# Idnk, Probable gluconokinase in Rattus norvegicus

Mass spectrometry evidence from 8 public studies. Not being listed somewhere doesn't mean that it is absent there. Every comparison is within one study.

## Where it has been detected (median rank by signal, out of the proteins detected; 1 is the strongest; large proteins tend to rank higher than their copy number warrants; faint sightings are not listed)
kidney tubules — #1600 of 5900 (1 study)
NR8383 cells — #2400 of 6000 (1 study)
liver — #2400 of 3700 (5 studies, 1400 to 3400)
kidney — #3600 of 7600 (2 studies, 3200 to 4000)

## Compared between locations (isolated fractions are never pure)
tubules vs glomeruli, after ex vivo perifusion, in Rattus norvegicus: 24× higher (n=3)